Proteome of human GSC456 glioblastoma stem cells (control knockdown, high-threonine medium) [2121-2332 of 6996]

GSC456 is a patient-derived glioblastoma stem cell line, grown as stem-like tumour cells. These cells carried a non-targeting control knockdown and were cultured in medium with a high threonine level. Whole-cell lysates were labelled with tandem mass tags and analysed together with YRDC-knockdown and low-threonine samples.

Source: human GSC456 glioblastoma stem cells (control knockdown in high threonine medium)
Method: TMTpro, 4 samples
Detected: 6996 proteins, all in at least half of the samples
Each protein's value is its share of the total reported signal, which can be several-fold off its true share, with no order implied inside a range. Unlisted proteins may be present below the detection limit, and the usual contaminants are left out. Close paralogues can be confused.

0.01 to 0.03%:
AACS – Acetoacetyl-CoA synthetase
ABHD12 – Lysophosphatidylserine lipase ABHD12
ACP1 – Low molecular weight phosphotyrosine protein phosphatase
ADNP – Activity-dependent neuroprotector homeobox protein
AKAP13 – A-kinase anchor protein 13
ANAPC1 – Anaphase-promoting complex subunit 1
ANO6 – Anoctamin-6
ARAF – Serine/threonine-protein kinase A-Raf
ARFGAP1 – ADP-ribosylation factor GTPase-activating protein 1
ARIH1 – E3 ubiquitin-protein ligase ARIH1
ATP5MF-PTCD1 – ATP5MF-PTCD1 readthrough
ATP6V1H – V-type proton ATPase subunit H
AVL9 – Late secretory pathway protein AVL9 homolog
BCAS2 – Pre-mRNA-splicing factor SPF27
BLTP3A – Bridge-like lipid transfer protein family member 3A
BNIP1 – Vesicle transport protein SEC20
BPNT2 – Golgi-resident adenosine 3',5'-bisphosphate 3'-phosphatase
C11orf98 – Uncharacterized protein C11orf98
C9orf78 – Splicing factor C9orf78
CBFB – Core-binding factor subunit beta
CCZ1B – Vacuolar fusion protein CCZ1 homolog B
CDC34 – Ubiquitin-conjugating enzyme E2 R1
CDC42 – Cell division control protein 42 homolog
CDK11B – Cyclin-dependent kinase 11B
CDKN2AIP – CDKN2A-interacting protein
CHD1L – Chromodomain-helicase-DNA-binding protein 1-like
CLPB – Mitochondrial disaggregase
CLU – Clusterin
CMAS – N-acylneuraminate cytidylyltransferase
CNN2 – Calponin
COPS5 – COP9 signalosome complex subunit 5
CORO1A – Coronin-1A
CSTF1 – Cleavage stimulation factor subunit 1
CTSC – Dipeptidyl peptidase 1
CUL5 – Cullin-5
CUX1 – Homeobox protein cut-like
DCTPP1 – dCTP pyrophosphatase 1
DENND4C – DENN domain-containing protein 4C
DHCR24 – Delta(24)-sterol reductase
DHPS – Deoxyhypusine synthase
DHX16 – Pre-mRNA-splicing factor ATP-dependent RNA helicase DHX16
DIAPH2 – Diaphanous homolog 2 (Drosophila), isoform CRA_a
DIMT1 – Dimethyladenosine transferase
DLGAP5 – Disks large-associated protein 5
DNAJC10 – DnaJ homolog subfamily C member 10
DNAJC11 – DnaJ homolog subfamily C member 11
DVL2 – Segment polarity protein dishevelled homolog DVL-2
ECI1 – Enoyl-CoA delta isomerase 1, mitochondrial
EIF3K – Eukaryotic translation initiation factor 3 subunit K
EPB41 – Protein 4.1
EPN1 – Epsin-1
EPS15 – Epidermal growth factor receptor substrate 15
EPS8 – Epidermal growth factor receptor kinase substrate 8
EXOC2 – Exocyst complex component 2
EXOSC9 – Exosome complex component RRP45
FAF1 – FAS-associated factor 1
FBXO22 – F-box only protein 22
FHOD1 – FH1/FH2 domain-containing protein 1
FTL – Ferritin light chain
GALK1 – Galactokinase
GGA1 – ADP-ribosylation factor-binding protein GGA1
GGH – Gamma-glutamyl hydrolase
GHDC – GH3 domain-containing protein
GINS3 – DNA replication complex GINS protein PSF3
GNA11 – Guanine nucleotide-binding protein subunit alpha-11
GNA13 – Guanine nucleotide-binding protein subunit alpha-13
GNAO1 – Guanine nucleotide-binding protein G(o) subunit alpha
GORASP2 – Golgi reassembly-stacking protein 2
GSTZ1 – Maleylacetoacetate isomerase
GTF3C3 – General transcription factor 3C polypeptide 3
H2BC18 – Histone H2B type 2-F
HAUS6 – HAUS augmin-like complex subunit 6
HEBP1 – Heme-binding protein 1
HINT1 – Adenosine 5'-monophosphoramidase HINT1
HLA-C – HLA class I histocompatibility antigen, C alpha chain
HLTF – Helicase-like transcription factor
HM13 – Signal peptide peptidase
HMGN1 – Non-histone chromosomal protein HMG-14
HNRNPLL – Heterogeneous nuclear ribonucleoprotein L-like
HPCAL1 – Hippocalcin-like protein 1
ILVBL – 2-hydroxyacyl-CoA lyase 2
ITGA2 – Integrin alpha-2
KANK1 – KN motif and ankyrin repeat domain-containing protein 1
L3HYPDH – Trans-3-hydroxy-L-proline dehydratase
LANCL1 – Glutathione S-transferase LANCL1
LARP4 – La-related protein 4
LYPLA1 – Acyl-protein thioesterase 1
M6PR – Cation-dependent mannose-6-phosphate receptor
MAEA – E3 ubiquitin-protein transferase MAEA
MALT1 – Mucosa-associated lymphoid tissue lymphoma translocation protein 1
MAPKAPK2 – MAP kinase-activated protein kinase 2
MBOAT7 – Membrane-bound acylglycerophosphatidylinositol O-acyltransferase MBOAT7
MDC1 – Mediator of DNA damage checkpoint protein 1
MPI – Mannose-6-phosphate isomerase
MRPL2 – Large ribosomal subunit protein uL2m
MRPL44 – Large ribosomal subunit protein mL44
MRPS6 – Small ribosomal subunit protein bS6m
MT-CO2 – Cytochrome c oxidase subunit 2
MTMR1 – Myotubularin-related protein 1
NACA – Nascent polypeptide-associated complex subunit alpha
NAT10 – RNA cytidine acetyltransferase
NEDD1 – Protein NEDD1
NF2 – Merlin
NT5C2 – Cytosolic purine 5'-nucleotidase
NUMB – Protein numb homolog
NUP54 – Nucleoporin p54
OCIAD1 – OCIA domain-containing protein 1
ODR4 – Protein odr-4 homolog
OSBP2 – Oxysterol-binding protein 2
OSBPL2 – Oxysterol-binding protein
OSGEP – tRNA N6-adenosine threonylcarbamoyltransferase
OTULIN – Ubiquitin thioesterase otulin
P3H4 – Endoplasmic reticulum protein SC65
PALM – Paralemmin-1
PAXX – Protein PAXX
PBDC1 – Protein PBDC1
PBRM1 – Protein polybromo-1
PDCD6 – Programmed cell death protein 6
PDZD8 – PDZ domain-containing protein 8
PEX5 – Peroxisomal targeting signal 1 receptor
PGLS – 6-phosphogluconolactonase
PHKB – Phosphorylase b kinase regulatory subunit beta
PHLDB1 – Pleckstrin homology-like domain family B member 1
PI4KA – Phosphatidylinositol 4-kinase alpha
PIGS – GPI-anchor transamidase component PIGS
PIP4K2C – Phosphatidylinositol 5-phosphate 4-kinase type-2 gamma
PIP5K1A – Phosphatidylinositol 4-phosphate 5-kinase type-1 alpha
PLOD2 – Procollagen-lysine,2-oxoglutarate 5-dioxygenase 2
PLPBP – Pyridoxal phosphate homeostasis protein
PLRG1 – Pleiotropic regulator 1
POLR2C – DNA-directed RNA polymerase II subunit RPB3
PPIF – Peptidyl-prolyl cis-trans isomerase F, mitochondrial
PPIG – Peptidyl-prolyl cis-trans isomerase G
PPP3CA – Protein phosphatase 3 catalytic subunit alpha
PPP6C – Serine/threonine-protein phosphatase 6 catalytic subunit
PPT1 – Palmitoyl-protein thioesterase 1
PQBP1 – Polyglutamine-binding protein 1
PRDX5 – Peroxiredoxin-5, mitochondrial
PRKAR2B – cAMP-dependent protein kinase type II-beta regulatory subunit
PRKCD – Protein kinase C delta type
PRPSAP2 – Phosphoribosyl pyrophosphate synthase-associated protein 2
PRRC1 – Protein PRRC1
PRXL2A – Peroxiredoxin-like 2A
PTPN13 – Tyrosine-protein phosphatase non-receptor type 13
PTPRD – Receptor-type tyrosine-protein phosphatase delta
PUM1 – Pumilio homolog 1 (Drosophila), isoform CRA_c
QPRT – Nicotinate-nucleotide pyrophosphorylase [carboxylating]
RAB5C – Ras-related protein Rab-5C
RAD50 – DNA repair protein RAD50
RALBP1 – RalA-binding protein 1
RARS2 – Probable arginine--tRNA ligase, mitochondrial
RDH14 – Retinol dehydrogenase 14
REPS1 – RalBP1-associated Eps domain-containing protein 1
REXO2 – Oligoribonuclease, mitochondrial
RFC4 – Replication factor C subunit 4
RIOX2 – Ribosomal oxygenase 2
RNF113A – E3 ubiquitin-protein ligase RNF113A
RNF214 – RING finger protein 214
RRP1 – Ribosomal RNA processing protein 1 homolog A
RRS1 – Ribosome biogenesis regulatory protein homolog
S100A6 – Protein S100-A6
SCAF8 – SR-related and CTD-associated factor 8
SCARB1 – SCARB1 protein
SCCPDH – Saccharopine dehydrogenase-like oxidoreductase
SCYL1 – N-terminal kinase-like protein
SEPHS1 – Selenide, water dikinase 1
SIPA1L2 – Signal-induced proliferation-associated 1-like protein 2
SKIC8 – Superkiller complex protein 8
SLC1A5 – Neutral amino acid transporter B(0)
SLC27A4 – Long-chain fatty acid transport protein 4
SLC29A1 – Equilibrative nucleoside transporter 1
SLC4A7 – Anion exchange protein
SMARCE1 – SWI/SNF-related matrix-associated actin-dependent regulator of chromatin subfamily E member 1
SNRPD1 – Small nuclear ribonucleoprotein Sm D1
SOGA3 – Protein SOGA3
SORBS3 – Vinexin
SPTLC1 – Serine palmitoyltransferase 1
STXBP3 – Syntaxin-binding protein 3
SYNE1 – Nesprin-1
SYNJ2 – Synaptojanin-2
TACC1 – Transforming acidic coiled-coil-containing protein 1
TBC1D9B – TBC1 domain family member 9B
TBL3 – Transducin beta-like protein 3
TCAF1 – TRPM8 channel-associated factor 1
TFAM – Transcription factor A, mitochondrial
TFIP11 – Tuftelin-interacting protein 11
TMTC3 – Protein O-mannosyl-transferase TMTC3
TPD52 – Tumor protein D52
TRMT1L – tRNA (guanine(27)-N(2))-dimethyltransferase
TRMT61A – tRNA (adenine(58)-N(1))-methyltransferase catalytic subunit TRMT61A
TXNDC12 – Thioredoxin domain-containing protein 12
TXNDC17 – Thioredoxin domain-containing protein 17
TYMS – Thymidylate synthase
UACA – Uveal autoantigen with coiled-coil domains and ankyrin repeats
UBFD1 – Ubiquitin domain-containing protein UBFD1
USP8 – Ubiquitin carboxyl-terminal hydrolase 8
VAC14 – Protein VAC14 homolog
VASP – Vasodilator-stimulated phosphoprotein
VPS25 – Vacuolar protein-sorting-associated protein 25
VPS33B – Vacuolar protein sorting-associated protein 33B
VPS45 – Vacuolar protein sorting-associated protein 45
VPS8 – Vacuolar protein sorting-associated protein 8 homolog
WAPL – Wings apart-like protein homolog
WDR48 – WD repeat-containing protein 48
XRN1 – 5'-3' exoribonuclease 1
YBX1 – Y-box-binding protein 1
YES1 – Tyrosine-protein kinase
ZCCHC8 – Zinc finger CCHC domain-containing protein 8
ZMPSTE24 – CAAX prenyl protease 1 homolog
ZNF622 – Cytoplasmic 60S subunit biogenesis factor ZNF622
ZNF638 – Zinc finger protein 638
ZPR1 – Zinc finger protein ZPR1